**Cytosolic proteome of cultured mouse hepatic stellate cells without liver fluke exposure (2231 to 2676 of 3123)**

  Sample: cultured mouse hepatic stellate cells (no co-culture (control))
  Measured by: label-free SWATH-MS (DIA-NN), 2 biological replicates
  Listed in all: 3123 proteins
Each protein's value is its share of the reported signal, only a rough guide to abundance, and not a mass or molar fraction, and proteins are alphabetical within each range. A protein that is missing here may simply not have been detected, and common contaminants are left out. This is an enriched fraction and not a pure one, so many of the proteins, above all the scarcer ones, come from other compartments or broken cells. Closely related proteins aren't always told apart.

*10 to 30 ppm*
Acaa2: annotated in: mitochondrion; Acyp1; Adat3; Afg3l2: annotated in: mitochondrion; Akr1c13; Akt1s1: annotated in: cytoplasm and cytosol; Ampd2; Anapc5: annotated in: nucleus and cytoplasm; Apbb1ip: annotated in: cell membrane and cell projection; Arhgap17: annotated in: membrane and cytoplasm; Arhgef2: annotated in: cytoplasm and cytoskeleton; Arhgef7: annotated in: cell junction and focal adhesion; Armc6; Atl3: annotated in: endoplasmic reticulum; Atp6v1d: annotated in: membrane and cytoplasmic vesicle; Aurka: annotated in: cytoplasm and cytoskeleton; Bcat2: annotated in: mitochondrion; Bmp2k: annotated in: nucleus; Bpnt2: annotated in: Golgi; Brd3/Brd4: annotated in: nucleus and chromosome; Cc2d1b: annotated in: nucleus; Ccnk: annotated in: nucleus; Cdk6: annotated in: cytoplasm and nucleus; Chlsn: annotated in: secreted.
Chtop: annotated in: nucleus and nucleolus; Clasp2: annotated in: cytoplasm and cytoskeleton; Cln5: annotated in: lysosome and membrane; Clpp: annotated in: mitochondrion; Cnot2: annotated in: cytoplasm and nucleus; Col8a1: annotated in: secreted and extracellular space; Commd10: annotated in: cytoplasm and nucleus; Ctbp2: annotated in: nucleus and synapse; Ctnnb1: annotated in: cytoplasm and nucleus; Cwc15: annotated in: nucleus; Cwc25: annotated in: nucleus; Dapk3: annotated in: nucleus and pml body; Dcaf1: annotated in: cytoplasm and nucleus; Dcun1d5: annotated in: nucleus and cytoplasm; Dcxr: annotated in: membrane and apical cell membrane; Ddx18: annotated in: nucleus and nucleolus; Decr1: annotated in: mitochondrion; Dhps; Dhrs1: annotated in: endoplasmic reticulum; Dnajc9: annotated in: nucleus and cytoplasm; Dynlt1: annotated in: Golgi and cytoplasm; Echs1: annotated in: mitochondrion; Edem3: annotated in: endoplasmic reticulum; Efl1.
Eml2: annotated in: cytoplasm and cytoskeleton; Epha2: annotated in: cell membrane and cell projection; Esyt2: annotated in: cell membrane and endoplasmic reticulum; Exosc1: annotated in: nucleus and nucleolus; Exosc2: annotated in: cytoplasm and nucleus; Exosc4: annotated in: cytoplasm and nucleus; Fads2: annotated in: endoplasmic reticulum; Fam98a; Fat1; Fnta; Gabarapl2: annotated in: cytoplasmic vesicle and autophagosome; Gatad2b: annotated in: nucleus and chromosome; Gcsh: annotated in: mitochondrion; Gna11: annotated in: cell membrane and cytoplasm; Gnai3: annotated in: cytoplasm and cell membrane; Gnl2: annotated in: nucleus and nucleolus; Gphn: annotated in: postsynaptic cell membrane and cell membrane; Hadha: annotated in: mitochondrion; Haus6; Hgsnat: annotated in: lysosome; Hip1: annotated in: cytoplasm and nucleus; Hook3: annotated in: cytoplasm and cytoskeleton; Hp1bp3: annotated in: nucleus and chromosome; Hs1bp3.
Ier3ip1: annotated in: endoplasmic reticulum; Ifi211/Ifi204: annotated in: nucleus; Ift25: annotated in: cell projection and cilium; Ift27: annotated in: cell projection and cilium; Isca1: annotated in: mitochondrion; Itga5: annotated in: cell membrane and cell junction; Kctd10: annotated in: nucleus; Kif20a: annotated in: Golgi and cytoplasm; Ldah: annotated in: lipid droplet and endoplasmic reticulum; Ldb1: annotated in: nucleus; Lman1: annotated in: endoplasmic reticulum and Golgi; Lmnb1: annotated in: nucleus; Lrrc40; Maged2; Mbnl1; Mepce: annotated in: nucleus; Mix23; Mlf2: annotated in: cytoplasm and nucleus; Mospd2: annotated in: endoplasmic reticulum; Mrps23: annotated in: mitochondrion; Mrps27: annotated in: cytoplasm and mitochondrion; Msto1: annotated in: mitochondrion and cytoplasm; Mvk: annotated in: cytoplasm and peroxisome; Nab2: annotated in: nucleus.
Ndufv1: annotated in: mitochondrion; Ndufv2: annotated in: mitochondrion; Nelfcd: annotated in: nucleus; Nhlrc2: annotated in: cytoplasm and cytosol; Nit1: annotated in: mitochondrion and cytoplasm; Nmral1: annotated in: cytoplasm and perinuclear region; Noc2l: annotated in: nucleus and nucleoplasm; Nol10: annotated in: nucleus and nucleolus; Nsdhl: annotated in: endoplasmic reticulum and lipid droplet; Nubp2: annotated in: nucleus and cytoplasm; Nup160: annotated in: nucleus and nuclear pore complex; Nup62: annotated in: nucleus and nuclear pore complex; Osgep: annotated in: cytoplasm and nucleus; Otud4: annotated in: cytoplasm and nucleus; Otud6b; Pacs1: annotated in: Golgi; Pcyox1l: annotated in: secreted; Pde12: annotated in: mitochondrion; Pgrmc2: annotated in: membrane and nucleus; Pik3c2a: annotated in: cell membrane and cytoplasmic vesicle; Pin1: annotated in: nucleus and cytoplasm; Pip4k2b: annotated in: endoplasmic reticulum and cell membrane; Plk1: annotated in: nucleus and chromosome; Poldip2: annotated in: mitochondrion and nucleus.
Poldip3: annotated in: nucleus and cytoplasm; Polr1e: annotated in: nucleus and nucleolus; Polr2f: annotated in: nucleus and nucleolus; Ppp1r18: annotated in: cytoplasm and cytoskeleton; Ppp2r1b; Ppp3cb: annotated in: cytoplasm; Prim1; Prim2; Prkar2b: annotated in: cytoplasm and cell membrane; Prkd3: annotated in: cytoplasm and membrane; Prrc1: annotated in: Golgi and cytoplasm; Ptpn2: annotated in: endoplasmic reticulum and nucleus; Pycr1: annotated in: mitochondrion; Q6PIU9 (Uncharacterized protein FLJ45252 homolog); Q8C3W1 (Uncharacterized protein C1orf198 homolog): annotated in: cytoplasm; Rab8b: annotated in: cell membrane and cytoplasmic vesicle; Rabgap1: annotated in: cytoplasm and cytosol; Rai14: annotated in: cytoplasm and cytoskeleton; Ranbp10: annotated in: cytoplasm and nucleus; Rbm10: annotated in: nucleus; Rbm15: annotated in: nucleus and nucleoplasm; Rbm19: annotated in: nucleus and nucleolus; Rbm7: annotated in: nucleus and nucleoplasm; Rer1: annotated in: Golgi.
Ric8a: annotated in: cytoplasm and cell cortex; Ripk1: annotated in: cytoplasm and cell membrane; Rpl7l1; Rpn2: annotated in: endoplasmic reticulum; Rras2: annotated in: cell membrane and Golgi; Rrs1: annotated in: nucleus and nucleolus; Rwdd4; Ryr3: annotated in: sarcoplasmic reticulum membrane; Sacm1l: annotated in: endoplasmic reticulum and Golgi; Sdf2: annotated in: secreted; Sec22b: annotated in: endoplasmic reticulum and Golgi; Seh1l: annotated in: chromosome and centromere; Septin9: annotated in: cytoplasm and cytoskeleton; Sf3b5: annotated in: nucleus; Sh3bp1: annotated in: cell projection and cell junction; Sik3: annotated in: cytoplasm; Skic8: annotated in: nucleus and cytoplasm; Slc12a4: annotated in: cell membrane; Slc4a1ap; Slit2: annotated in: secreted; Smarcb1: annotated in: nucleus; Smc3: annotated in: nucleus and chromosome; Smchd1: annotated in: chromosome; Snap47: annotated in: endomembrane system and cytoplasm.
Spryd4; Srek1: annotated in: nucleus; Srpra: annotated in: endoplasmic reticulum; Srsf10: annotated in: nucleus; Stat1: annotated in: cytoplasm and nucleus; Tbk1: annotated in: cytoplasm; Tfg; Tjp1: annotated in: cell membrane and cell junction; Tmpo: annotated in: nucleus and chromosome; Trappc1: annotated in: Golgi and endoplasmic reticulum; Tsc22d2; Tubgcp2: annotated in: cytoplasm and cytoskeleton; Ubap2: annotated in: nucleus and chromosome; Unc45a: annotated in: cytoplasm and perinuclear region; Usp10: annotated in: cytoplasm and nucleus; Vps28: annotated in: cell membrane and late endosome membrane; Vps4a: annotated in: late endosome membrane and midbody; Vti1b: annotated in: early endosome membrane and late endosome membrane; Wdr43: annotated in: nucleus and nucleolus; Wdr62: annotated in: nucleus and cytoplasm; Xpo4: annotated in: cytoplasm and nucleus; Ythdf3: annotated in: cytoplasm and cytosol; Zc3h11a: annotated in: nucleus; Zwilch: annotated in: chromosome and centromere.

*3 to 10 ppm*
Abhd11: annotated in: mitochondrion; Abraxas2: annotated in: cytoplasm and nucleus; Acadvl: annotated in: mitochondrion; Acsl5: annotated in: mitochondrion and endoplasmic reticulum; Adam17: annotated in: cell membrane and secreted; Adi1: annotated in: cytoplasm and nucleus; Agap1: annotated in: cytoplasm; Aida; Akap8: annotated in: nucleus and nucleolus; Aldh4a1: annotated in: mitochondrion; Amdhd2; Ankrd52; Armcx3: annotated in: mitochondrion and cytoplasm; Asah2: annotated in: cell membrane and membrane raft; Ascc1: annotated in: nucleus; Atg3: annotated in: cytoplasm; Atg7: annotated in: cytoplasm and preautophagosomal structure; Atp2b1: annotated in: cell membrane and basolateral cell membrane; Atp6v1g1: annotated in: apical cell membrane; Aurkb: annotated in: nucleus and chromosome; Axl: annotated in: cell membrane; Bcap31: annotated in: endoplasmic reticulum; Bcl2l1: annotated in: mitochondrion and nucleus; Bnip2: annotated in: cytoplasm and perinuclear region.
Bud31: annotated in: nucleus; Cand2: annotated in: nucleus; Casp7: annotated in: cytoplasm and cytosol; Casp8: annotated in: cytoplasm and nucleus; Cd81: annotated in: cell membrane and basolateral cell membrane; Cdk7: annotated in: nucleus and cytoplasm; Cert1: annotated in: cytoplasm and Golgi; Cnot10: annotated in: cytoplasm and nucleus; Cnot9: annotated in: nucleus and cytoplasm; Col12a1: annotated in: secreted and extracellular space; Col4a5; Commd7: annotated in: cytoplasmic vesicle; Cox7c: annotated in: mitochondrion; Cpq: annotated in: endoplasmic reticulum and Golgi; Crnkl1: annotated in: nucleus; Cstf1: annotated in: nucleus; Cstf3: annotated in: nucleus; Cttnbp2nl: annotated in: cell projection and lamellipodium; Cul2: annotated in: nucleus; Cul7: annotated in: cytoplasm and cytoskeleton; Cwc27: annotated in: nucleus; Cwf19l1; Cxadr: annotated in: cell membrane and basolateral cell membrane; Czib.
Dad1: annotated in: endoplasmic reticulum; Dars2: annotated in: mitochondrion; Dcaf13: annotated in: nucleus and nucleolus; Dcaf7: annotated in: cytoplasm and nucleus; Ddx20: annotated in: cytoplasm and nucleus; Ddx41: annotated in: nucleus and cytoplasm; Dera: annotated in: cytoplasm and cytoplasmic granule; Derl1: annotated in: endoplasmic reticulum; Dhx8: annotated in: nucleus; Dimt1: annotated in: nucleus and nucleoplasm; Dnaaf5: annotated in: cytoplasm and cytoplasmic granule; Dnttip2: annotated in: nucleus and nucleolus; Dock11; Dus3l; Efemp2: annotated in: secreted and extracellular space; Efhd2: annotated in: membrane raft; Ehbp1l1: annotated in: endosome and recycling endosome; Ehd4: annotated in: early endosome membrane and recycling endosome membrane; Eif2ak2: annotated in: cytoplasm and nucleus; Emc6: annotated in: endoplasmic reticulum; Emd: annotated in: nucleus; Erc1: annotated in: cytoplasm and cytoskeleton; Ercc6l: annotated in: chromosome and centromere; Esf1: annotated in: nucleus and nucleolus.
Exoc8: annotated in: cytoplasm and perinuclear region; Exosc10: annotated in: cytoplasm and nucleus; Eya3: annotated in: cytoplasm and nucleus; Farp1: annotated in: cell membrane and synapse; Fblim1: annotated in: cell junction and focal adhesion; Fdx1: annotated in: mitochondrion; Fkbp14: annotated in: endoplasmic reticulum; Fn3krp; Gar1: annotated in: nucleus and nucleolus; Gatad2a: annotated in: nucleus and chromosome; Gins3: annotated in: nucleus and chromosome; Glrx5: annotated in: mitochondrion; Gnl3l: annotated in: nucleus and nucleolus; Gpc1: annotated in: cell membrane and endosome; Gpd1l: annotated in: cytoplasm; Gpkow: annotated in: nucleus; Grsf1: annotated in: mitochondrion; Gys1; H2-D1: annotated in: membrane; H2az1/H2az2: annotated in: nucleus and chromosome; Hadh: annotated in: mitochondrion and nucleus; Hddc2; Hectd3: annotated in: cytoplasm and perinuclear region; Hibadh: annotated in: mitochondrion.
Hint3: annotated in: cytoplasm and nucleus; Hpcal1: annotated in: membrane; Ints11: annotated in: nucleus and cytoplasm; Itgav: annotated in: cell membrane and cell junction; Iws1: annotated in: nucleus; Kank2: annotated in: cytoplasm and mitochondrion; Kdm2a: annotated in: nucleus and nucleoplasm; Klhdc4; Klhl22: annotated in: cytoplasm and cytosol; Kntc1: annotated in: cytoplasm and nucleus; Lrig1: annotated in: cell membrane; Lrpap1: annotated in: rough endoplasmic reticulum lumen and endoplasmic reticulum; Lrrc58; Lsm12: annotated in: cytoplasm; Magt1: annotated in: cell membrane and endoplasmic reticulum; Map2k4: annotated in: cytoplasm and nucleus; Map3k7: annotated in: cytoplasm and cell membrane; Mavs: annotated in: mitochondrion and peroxisome; Mecr: annotated in: mitochondrion; Med15: annotated in: cytoplasm and nucleus; Mettl13: annotated in: cytoplasm and nucleus; Mlkl: annotated in: cytoplasm and cell membrane; Mpdz: annotated in: cell membrane and apical cell membrane; Mrc2: annotated in: membrane.
Mrm3: annotated in: mitochondrion; Mrpl12: annotated in: mitochondrion; Mrpl15: annotated in: mitochondrion; Mrps22: annotated in: mitochondrion; Mrps34: annotated in: mitochondrion; Nagpa: annotated in: Golgi; Ncdn: annotated in: cytoplasm and cytosol; Ncln: annotated in: endoplasmic reticulum; Nek9: annotated in: cytoplasm and nucleus; Nhp2: annotated in: nucleus and nucleolus; Nip7: annotated in: nucleus and nucleolus; Nme4: annotated in: mitochondrion; Noc4l: annotated in: nucleus and nucleolus; Nr3c1: annotated in: cytoplasm and nucleus; Nt5c2: annotated in: cytoplasm and cytosol; Nufip2: annotated in: nucleus and cytoplasm; Obsl1: annotated in: cytoplasm and perinuclear region; Osbpl9: annotated in: late endosome membrane and Golgi; Pak3/Pak2: annotated in: cytoplasm; Pals2: annotated in: membrane; Papola: annotated in: nucleus; Pbxip1: annotated in: cytoplasm and cytoskeleton; Pcid2: annotated in: cytoplasm and nucleus; Pdcl: annotated in: cell projection and cilium.
Pds5a: annotated in: nucleus; Pef1: annotated in: cytoplasm and endoplasmic reticulum; Pih1d1: annotated in: nucleus; Pltp: annotated in: secreted and nucleus; Pnkp: annotated in: nucleus; Polr1d: annotated in: nucleus and nucleolus; Polr1g: annotated in: nucleus and nucleolus; Polr2c: annotated in: nucleus; Ppil4: annotated in: nucleus; Ppp2r5a: annotated in: cytoplasm and nucleus; Prrc2b; Psme4: annotated in: cytoplasm and cytosol; Pspc1: annotated in: nucleus and nucleolus; Pum2: annotated in: cytoplasm and cytoplasmic granule; Pwp2: annotated in: nucleus and nucleolus; Pycr2: annotated in: cytoplasm and mitochondrion; Qtrt1: annotated in: cytoplasm and mitochondrion; Rab12: annotated in: recycling endosome membrane and lysosome; Rab31: annotated in: early endosome and Golgi; Rab5b: annotated in: cell membrane and early endosome membrane; Ranbp9: annotated in: cytoplasm and cell membrane; Rbbp6: annotated in: nucleus and nucleolus; Rbfox2: annotated in: nucleus and cytoplasm; Rbm28: annotated in: nucleus and nucleolus.
Rbm6; Rdh11: annotated in: endoplasmic reticulum; Retreg3: annotated in: endoplasmic reticulum; Rex1bd; Rpp30: annotated in: nucleus and nucleolus; Rps6ka4: annotated in: nucleus; Rrp15; Rrp1b: annotated in: nucleus and nucleolus; Sap30bp: annotated in: nucleus; Sbno1/Sbno2: annotated in: nucleus; Scaf11; Sccpdh; Scfd1: annotated in: cytoplasm and endoplasmic reticulum; Scp2: annotated in: cytoplasm and peroxisome; Sec16a: annotated in: endoplasmic reticulum and Golgi; Senp3: annotated in: nucleus and nucleolus; Sephs1: annotated in: cell membrane and nucleus; Septin10: annotated in: cytoplasm and cytoskeleton; Serpinb9; Setd6: annotated in: nucleus; Sgpl1: annotated in: endoplasmic reticulum; Sgsh; Sh3glb2: annotated in: cytoplasm; Shroom2: annotated in: apical cell membrane and cell junction.
Sirt1: annotated in: nucleus and pml body; Sirt2: annotated in: nucleus and cytoplasm; Slain2: annotated in: cytoplasm and cytoskeleton; Slc16a1: annotated in: cell membrane and basolateral cell membrane; Slc6a6: annotated in: cell membrane; Slc7a1: annotated in: cell membrane; Smarce1: annotated in: nucleus; Smtn: annotated in: cytoplasm and cytoskeleton; Spg21: annotated in: cytoplasm; Srp19; Ssr1: annotated in: endoplasmic reticulum; Strn4: annotated in: cytoplasm and membrane; Stt3a: annotated in: endoplasmic reticulum; Stt3b: annotated in: endoplasmic reticulum; Stx12: annotated in: endosome membrane and Golgi; Stx17: annotated in: endoplasmic reticulum and smooth endoplasmic reticulum membrane; Taok1: annotated in: cytoplasm; Tax1bp1: annotated in: cytoplasm and mitochondrion; Tbc1d5: annotated in: endosome membrane and cytoplasmic vesicle; Tbl1x: annotated in: nucleus; Thoc2: annotated in: nucleus and cytoplasm; Thtpa: annotated in: cytoplasm; Thumpd1; Tinagl1: annotated in: secreted.
Tjap1: annotated in: Golgi and cell junction; Tm9sf2: annotated in: endosome membrane and Golgi; Tmed9: annotated in: endoplasmic reticulum and Golgi; Tmem126a: annotated in: mitochondrion; Tmem176b: annotated in: nucleus; Tmem43: annotated in: endoplasmic reticulum and nucleus; Tomm40: annotated in: mitochondrion; Tomm70: annotated in: mitochondrion; Top1: annotated in: nucleus and nucleolus; Tpx2: annotated in: nucleus and cytoplasm; transcript=maker-scaffold10x_1087_pilon-augustus-gene-0.17-mRNA-1; transcript=maker-scaffold10x_47_pilon-snap-gene-0.45-mRNA-1; transcript=maker-scaffold10x_56_pilon-snap-gene-0.34-mRNA-1; transcript=maker-scaffold10x_59_pilon-augustus-gene-0.5-mRNA-1; transcript=maker-scaffold10x_8_pilon-snap-gene-0.1-mRNA-1; Trim25: annotated in: cytoplasm and stress granule; Trmt1l: annotated in: nucleus and nucleolus; Trmt5: annotated in: mitochondrion and nucleus; Ttc39b; Tubb3: annotated in: cytoplasm and cytoskeleton; Twsg1: annotated in: secreted; Ube3c; Urb2; Usp19: annotated in: endoplasmic reticulum.
Utp20: annotated in: nucleus and nucleolus; Vamp3: annotated in: early endosome membrane and recycling endosome membrane; Vma21: annotated in: endoplasmic reticulum and cytoplasmic vesicle; Vps13c: annotated in: mitochondrion and lipid droplet; Vps33a: annotated in: cytoplasmic vesicle and late endosome membrane; Washc2: annotated in: early endosome membrane and cell membrane; Wdr3: annotated in: nucleus and nucleolus; Wipi2: annotated in: preautophagosomal structure membrane; Xab2: annotated in: nucleus; Xrcc6: annotated in: nucleus and chromosome; Ythdc1: annotated in: nucleus; Zc3h14: annotated in: nucleus; Zc3h4: annotated in: chromosome; Zfp36l2: annotated in: nucleus and cytoplasm.